== Putative prenylated protein tyrosine phosphatase (PRL-1), Caenorhabditis elegans ==

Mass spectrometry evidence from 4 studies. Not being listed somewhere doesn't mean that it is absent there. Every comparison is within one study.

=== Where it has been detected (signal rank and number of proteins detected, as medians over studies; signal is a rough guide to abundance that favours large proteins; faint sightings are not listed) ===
- whole animal  rank 3000 of 5500 (2 studies, 2900 to 3000)

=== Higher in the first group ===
- insoluble protein aggregates from Caenorhabditis elegans | day 6 vs day 0, wild type | 1.7× (n=3)
- whole adult Caenorhabditis elegans worms fed E. coli HT115 | adult day 12 vs adult day 2, both control RNAi | 1.7× (n=5)